== Nucleoporin NUP53 (LOC107056600) in Gallus gallus ==

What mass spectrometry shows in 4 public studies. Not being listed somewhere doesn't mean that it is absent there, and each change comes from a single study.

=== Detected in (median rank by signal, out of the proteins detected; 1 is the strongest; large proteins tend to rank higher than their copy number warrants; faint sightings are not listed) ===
- midbrain  rank 1200 of 5800 (1 study)
- bursa of Fabricius (Gallus gallus with Reticuloendotheliosis virus)  rank 1500 of 5600 (1 study)
- chondrogenic micromass culture  rank 2100 of 5900 (1 study)

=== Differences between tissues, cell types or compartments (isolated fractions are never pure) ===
- migrasomes (collagen) vs cell body — Gallus gallus embryo cells — 3.6x lower (n=3)
- migrasomes (trypsin) vs cell body — Gallus gallus embryo cells — 4.1x lower (n=2)